**Protein composition of isolated stratum corneum from western clawed frog (Xenopus tropicalis) skin (1 to 242 of 1214)**

The outermost cornified layer of the skin, the stratum corneum, was separated from the living epidermis of Xenopus tropicalis. Skin was treated with dispase to split epidermis from dermis, and trypsin was then used to strip away living cells, leaving the cornified layer. This layer was homogenized and sonicated, and the soluble extracts were analysed. In land vertebrates this layer is built from keratin filaments and a cornified envelope that transglutaminases such as Tgm1 cross-link, so frogs show how such a barrier is organised in an amphibian.

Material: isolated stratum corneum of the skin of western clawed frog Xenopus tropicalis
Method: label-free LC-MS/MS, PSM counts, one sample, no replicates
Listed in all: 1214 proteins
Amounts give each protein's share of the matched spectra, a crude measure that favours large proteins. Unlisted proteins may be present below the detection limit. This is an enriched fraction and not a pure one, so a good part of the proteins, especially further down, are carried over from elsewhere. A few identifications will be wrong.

Krt5.4 protein (krt5.4): 4%; Krt5.4 protein (krt78.9): 3.9%; LOC100158585 protein (krt53): 3.7%; Keratin 78, gene 6 (krt78.7): 2.5%; Keratin 78, gene 6 (krt78.6): 2.5%; Keratin 57 (krt57): 2.3%; Desmoplakin (dsp): 1.5%; IF rod domain-containing protein (XENTR_v90028516mg): 1.1%; IF rod domain-containing protein (A0A6I8PM92): 0.93%; IF rod domain-containing protein (XENTR_v90028518mg): 0.87%; Actin, cytoplasmic 1 (actb): 0.73%; Actin, cytoplasmic 2 (actg1): 0.7%.
Keratin 13 (krt55): 0.69%; Keratin 78, gene 4 (krt78.3): 0.65%; Nardilysin convertase (nrdc): 0.65%; Envoplakin (evpl): 0.64%; Periplakin (ppl): 0.6%; Tubulin beta chain (tubb4b): 0.51%; Spectrin, alpha, non-erythrocytic 1 (sptan1): 0.5%; Tubulin beta 4A class IVa (tubb4a): 0.5%; Actinin alpha 4 (actn4): 0.5%; IF rod domain-containing protein (XENTR_v90028520mg): 0.48%; Junction plakoglobin (jup): 0.48%; IF rod domain-containing protein (XENTR_v90026803mg): 0.45%.
LOC594880 protein (LOC594880): 0.43%; Tubulin beta chain (tubb): 0.41%; Uncharacterized protein (XENTR_v900261671mg): 0.41%; Elongation factor 1-alpha (eef1a1): 0.4%; IF rod domain-containing protein (XENTR_v90028515mg): 0.4%; Ovostatin-like (LOC100487580): 0.39%; Spectrin beta chain (sptbn2): 0.39%; Clathrin heavy chain (cltc): 0.38%; Uncharacterized protein (XENTR_v90026147mg): 0.38%; Myosin, heavy chain 14, non-muscle (myh14): 0.37%; Eukaryotic translation elongation factor 2 (eef2.1): 0.35%; Epiplakin 1 (eppk1): 0.35%.
Histone H4 (XENTR_v90029512mg): 0.34%; Cytoplasmic dynein 1 heavy chain 1 (A0A6I8PNH6): 0.34%; Trichohyalin-like (LOC116406930): 0.33%; Heat shock protein family A (Hsp70) member 8 (hspa8): 0.32%; IQ motif-containing GTPase-activating protein 1 (iqgap1): 0.32%; Premature ovarian failure, 1B (pof1b): 0.32%; Filamin B (flnb): 0.31%; Keratin, type I cytoskeletal 47 kDa isoform X1 (krt12.6): 0.3%; Tubulin alpha chain (tuba4b): 0.3%; Plakophilin 1 (pkp1): 0.29%; ATP synthase subunit beta (atp5f1b): 0.29%; Tubulin alpha chain (tuba5): 0.29%.
Transitional endoplasmic reticulum ATPase (XENTR_v90026289mg): 0.28%; Desmoglein 1 (dsg1): 0.27%; Myosin, heavy chain 9, non-muscle (myh9): 0.26%; Ubiquitin like modifier activating enzyme 1 (uba1): 0.26%; Tubulin alpha chain (tuba1c): 0.25%; Keratin 5, gene 2 (capn1): 0.25%; Glutamate dehydrogenase (glud1): 0.25%; Tyrosine 3-monooxygenase/tryptophan 5-monooxygenase activation protein theta (ywhaq): 0.24%; Transglutaminase 1 (tgm1): 0.23%; Aldehyde oxidase 1 (aox1): 0.23%; Protein disulfide-isomerase (p4hb): 0.23%; Galectin (lgals4.2): 0.22%.
Phospholipase A2 (pla2g4d): 0.22%; Heat shock protein 90kDa alpha (Cytosolic), class B member 1 (hsp90ab1): 0.21%; Sciellin (marf1): 0.21%; Annexin (anxa2): 0.21%; 2-phospho-D-glycerate hydro-lyase (eno1): 0.21%; ATP synthase subunit alpha (atp5f1a): 0.21%; PDZ domain-containing protein (A0A803J9N7): 0.2%; Desmocollin 3 (dsc3): 0.2%; Eukaryotic translation elongation factor 2, gene 2 (eef2.2): 0.19%; Glutathione transferase (gstt1): 0.19%; Heat shock protein family A (Hsp70) member 2 (hspa2): 0.19%; Transglutaminase 3-like, gene 1 (tgm3l.1): 0.19%.
Elongation factor 1-alpha (eef1a2): 0.19%; MGC107778 protein (tkt): 0.18%; Galectin (lgals1.2): 0.18%; Uncharacterized XB5740036 (XB5740036): 0.18%; 14-3-3 protein beta/alpha (ywhab): 0.18%; Methanethiol oxidase (selenbp1): 0.18%; Catenin (Cadherin-associated protein), beta 1, 88kDa (ctnnb1): 0.18%; Glyceraldehyde-3-phosphate dehydrogenase (gapdh): 0.18%; Thimet oligopeptidase 1 (thop1): 0.17%; Actinin alpha 1 (actn1): 0.17%; Sulfhydryl oxidase (qsox1): 0.17%; Tripartite motif containing 29 (ccdc171): 0.17%.
Lamin A/C (lmna): 0.17%; 14-3-3 protein zeta (ywhaz): 0.17%; Annexin A1 gene 3 (anxa1.3): 0.17%; Ezrin (ezr): 0.17%; 78 kDa glucose-regulated protein (hspa5): 0.17%; Filamin A (flna): 0.16%; Sodium/potassium-transporting ATPase subunit alpha (atp1a1): 0.16%; ATP-citrate synthase (acly): 0.16%; Aldehyde dehydrogenase 2 family (Mitochondrial) (aldh2): 0.16%; Catalase (cat.3): 0.16%; L-lactate dehydrogenase (ldhb): 0.16%; Tyrosine 3-monooxygenase/tryptophan 5-monooxygenase activation protein epsilon (ywhae): 0.16%.
Peroxiredoxin 1 (prdx1): 0.15%; Uricase (uox): 0.15%; Serpin B5 (serpinb5): 0.15%; Protein disulfide-isomerase (pdia3): 0.15%; Major vault protein (mvp): 0.15%; Keratin 7 (krt7): 0.15%; Krt12 protein (krt12): 0.15%; Dipeptidyl peptidase 3 (dpp3): 0.15%; Albumin (alb): 0.15%; Glutamine--fructose-6-phosphate transaminase (isomerizing) (gfpt1): 0.15%; Catalase (LOC100494804): 0.15%; Plakophilin 3 (pkp3): 0.15%.
Clustered mitochondria protein homolog (cluh): 0.14%; Pyruvate carboxylase (pc.1): 0.14%; Keratin 23 (krt23): 0.14%; Destrin, actin depolymerizing factor (dstn): 0.14%; 60 kDa chaperonin (hspd1): 0.14%; Protein phosphatase 2 (Formerly 2A), regulatory subunit A (PR 65), alpha isoform (ppp2r1a): 0.14%; S100/CaBP-9k-type calcium binding subdomain domain-containing protein (A0A803K4J4): 0.13%; Protein phosphatase 2 regulatory subunit A, beta (ppp2r1b): 0.13%; Heat shock protein 90kDa beta (Grp94), member 1 (hsp90b1): 0.13%; 6-phosphogluconate dehydrogenase, decarboxylating (pgd): 0.13%; Ubiquinol-cytochrome c reductase core protein I (uqcrc1): 0.13%; Isoleucyl-tRNA synthetase (iars1): 0.13%.
Uncharacterized protein (A0A6I8S990): 0.13%; Catenin alpha 1 (ctnna1): 0.13%; von Willebrand factor A domain containing 5A (XENTR_v90029495mg): 0.13%; ADP/ATP translocase (slc25a5): 0.13%; Heat shock protein family A (Hsp70) member 1A (hspa1a): 0.13%; Serpin peptidase inhibitor, clade B (ovalbumin), member 11 (serpinb11): 0.13%; LOC100145245 protein (niban2): 0.12%; Karyopherin (importin) beta 1 (kpnb1): 0.12%; Aminopeptidase (npepps): 0.12%; Lectin, galactoside-binding, soluble, 3 (lgals3): 0.12%; Annexin (anxa1.1): 0.12%; Fructose-bisphosphate aldolase (aldob): 0.12%.
Staphylococcal nuclease domain-containing protein (snd1): 0.12%; Fructose-bisphosphate aldolase (aldoa): 0.12%; Enoyl-CoA hydratase (hadha): 0.12%; Coatomer subunit alpha (copa): 0.12%; Glutamyl-tRNA synthetase (eprs1): 0.12%; Programmed cell death 6 interacting protein (pdcd6ip): 0.11%; Rab GDP dissociation inhibitor (gdi2): 0.11%; Alpha-1,4 glucan phosphorylase (pygl): 0.11%; Transglutaminase 3 like, gene 4 (tgm3l.4): 0.11%; 26S proteasome non-ATPase regulatory subunit 2 (psmd2): 0.11%; Poly(U)-specific endoribonuclease (endou): 0.11%; Annexin (fzd6): 0.11%.
Plastin 3 (pls3): 0.11%; Malic enzyme (me1): 0.11%; Myosin alkali light chain 6, smooth muscle form (myl6): 0.11%; Histone H2A type 1 (LOC101732059): 0.11%; EPS8-like 2 (eps8l2): 0.11%; Heat shock 70 kDa protein 4 (hspa4): 0.11%; Aspartate aminotransferase, mitochondrial (got2): 0.11%; Small ribosomal subunit protein eS4 (rps4): 0.11%; Glucose-6-phosphate isomerase (gpi): 0.11%; EPS8 like 1 (eps8l1): 0.11%; CNDP dipeptidase 2 (Metallopeptidase M20 family) (cndp2): 0.11%; 60S ribosomal protein L4 (rpl4): 0.1%.
Transglutaminase 5 (tgm5): 0.1%; Insulin degrading enzyme (ide): 0.1%; Actinin alpha 2 (actn2): 0.1%; Transglutaminase 6 (tgm6): 0.1%; Eukaryotic translation initiation factor 3 subunit A (eif3a): 0.1%; Cullin-associated and neddylation-dissociated 1 (cand1): 0.1%; Malate dehydrogenase, cytoplasmic (mdh1): 0.1%; 60S acidic ribosomal protein P0 (rplp0): 0.1%; Mitogen-activated protein kinase (mapk1): 0.1%; Malate dehydrogenase (mdh2): 0.1%; Kinesin-like protein (kif5b): 0.1%; Aldehyde dehydrogenase (aldh3a2): 0.1%.
Pyruvate kinase (pkm): 0.1%; Thioredoxin domain-containing 5 (txndc5): 0.1%; Pyridoxal-dependent decarboxylase domain-containing 1 (pdxdc1): 0.1%; Aspartate aminotransferase (got1): 0.1%; Actin-related protein 3 (XENTR_v90030884mg): 0.1%; Glucose-6-phosphate 1-dehydrogenase (g6pd): 0.1%; Keratin 61 (krt61): 0.1%; SLAIN motif family, member 2 like (slain2l): 0.1%; Histone H3 (XENTR_v90027555mg): 0.1%; Thioredoxin (LOC100498224): 0.1%; Annexin (anxa11): 0.1%; Thioredoxin-disulfide reductase (MGC147163): 0.095%.
Citrate synthase (cs): 0.095%; Calmodulin 1 (Phosphorylase kinase, delta) (calm1): 0.095%; Small ribosomal subunit protein eS1 (rps3a): 0.095%; Peptidyl-prolyl cis-trans isomerase (ppia): 0.095%; TED_complement domain-containing protein (XENTR_v900261622mg): 0.095%; Alcohol dehydrogenase 2 (adh4): 0.095%; High density lipoprotein binding protein (vigilin) (hdlbp): 0.095%; Chaperonin containing TCP1 subunit 6A (cct6a): 0.095%; Cyclase-associated actin cytoskeleton regulatory protein 1 (cap1): 0.095%; Eukaryotic translation elongation factor 1 gamma (eef1g): 0.095%; Unconventional myosin-6 (myo6): 0.095%; Guanine nucleotide binding protein (G protein), beta polypeptide (rack1): 0.095%.
Prostasin (LOC108648789): 0.09%; Leucine-rich repeat-containing 20 (lrrc20): 0.09%; Heterogeneous nuclear ribonucleoprotein A3 (hnrnpa3): 0.09%; Ribosomal protein L7a (rpl7a): 0.09%; Voltage-dependent anion-selective channel protein 2 (vdac2): 0.09%; Carboxylic ester hydrolase (LOC394897): 0.09%; Calreticulin (calr): 0.09%; Polyadenylate-binding protein (pabpc1): 0.09%; Hypoxia up-regulated protein 1 (hyou1): 0.09%; Serpin peptidase inhibitor, clade B (ovalbumin), member 4 (cd9): 0.09%; ADP-ribosylation factor 1 (arf1): 0.09%; Keratin (krt70): 0.09%.
CCT-beta (cct2): 0.09%; Tyrosine 3-monooxygenase/tryptophan 5-monooxygenase activation protein gamma (ugt1a1): 0.09%; Heterogeneous nuclear ribonucleoprotein K (hnrpk): 0.09%; Triosephosphate isomerase (tpi1): 0.085%; Ubiquitin carboxyl-terminal hydrolase (usp5): 0.085%; LOC100145083 protein (rpl3): 0.085%; Moesin (msn): 0.085%; Peptidyl-prolyl cis-trans isomerase (A0A6I8RZ39): 0.085%; Fatty acid amide hydrolase, gene 2 (faah.2): 0.085%; GCN1, eIF2 alpha kinase activator homolog (gcn1): 0.085%; Ribosomal protein S6 kinase A3 (rps6ka3): 0.085%; Interleukin enhancer-binding factor 3 (ilf3): 0.085%.
Nucleoside diphosphate kinase (nme2): 0.085%; Coatomer subunit gamma (copg1): 0.085%; CD109 molecule (A0A803JVN2): 0.085%; Voltage-dependent anion-selective channel protein 1 (vdac1): 0.085%; CAP-Gly domain containing linker protein 1 (clip1): 0.08%; Sodium/potassium-transporting ATPase subunit alpha (atp12a-like): 0.08%; CCT-alpha (tcp1): 0.08%; Serine hydroxymethyltransferase (shmt2): 0.08%; Three prime repair exonuclease 2 (trex2): 0.08%; Hypothetical LOC548362 (sqor): 0.08%; ADP ribosylation factor 5 (ppp1r14c): 0.08%; 26S proteasome AAA-ATPase subunit RPT3 (psmc4): 0.08%.
Amine oxidase (LOC100496394): 0.08%; Protein NDRG2 (ndrg2): 0.08%; 26S proteasome non-ATPase regulatory subunit 1 (psmd1): 0.08%; T-complex protein 1 subunit eta (cct7): 0.08%; Pyruvate kinase (adcy4): 0.08%; WD repeat-containing protein 1 (wdr1): 0.08%; Atlastin GTPase 3 (atl3): 0.08%; Copine I (cpne1): 0.08%; RNA helicase (ddx39a): 0.08%; Diadenosine tetraphosphate synthetase (gars1): 0.08%; Rho GDP dissociation inhibitor (GDI) gamma (arhgdig): 0.08%; LOC100170425 protein (XB5807236): 0.08%.
Beta-galactosidase (glb1l2): 0.08%; Calpactin I light chain (s100a10): 0.08%.

Keratins, including several frog-specific type I and II genes, dominate the top of the list. Desmosome components (desmoplakin, plakoglobin, plakophilin 1, desmoglein 1) follow, along with the plakins envoplakin and periplakin, which in mammals are precursors of the cornified envelope, and epiplakin. Values are each protein's share of all spectra in a single sample, not absolute amounts. Only material released into the supernatant was measured, so heavily cross-linked proteins may be under-represented, and cytoskeletal, ribosomal and mitochondrial proteins point to some remaining cellular content.